# PA0339 NRDE family protein, Pseudomonas aeruginosa

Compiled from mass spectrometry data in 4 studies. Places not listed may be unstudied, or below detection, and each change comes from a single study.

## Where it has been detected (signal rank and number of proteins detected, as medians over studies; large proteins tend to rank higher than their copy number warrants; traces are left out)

- cultured cells: rank 2300 of 3900 (3 studies, 2300 to 2600)

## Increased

- Pseudomonas aeruginosa cultured in LB medium to early stationary phase | oxaborole-resistant mutant 5 vs wild type | 1.7× (n=4)
- Pseudomonas aeruginosa cultured in LB medium to early stationary phase | oxaborole-resistant mutant 7 vs wild type | 1.9× (n=4)